== Os03g0713400 protein (Os03g0713400), Oryza sativa ==

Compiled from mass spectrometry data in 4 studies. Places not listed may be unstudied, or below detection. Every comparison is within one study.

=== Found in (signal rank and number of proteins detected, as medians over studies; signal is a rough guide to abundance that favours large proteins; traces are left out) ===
- cultured cells	no. 310 of 1900 (1 study)
- seed	no. 690 of 6000 (1 study)
- leaf	no. 1000 of 7700 (2 studies, 220 to 1800)
- seedling	no. 870 of 4200 (1 study)

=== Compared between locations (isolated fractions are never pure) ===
- seed vs leaf, in Oryza sativa: 2.3x lower (n=3)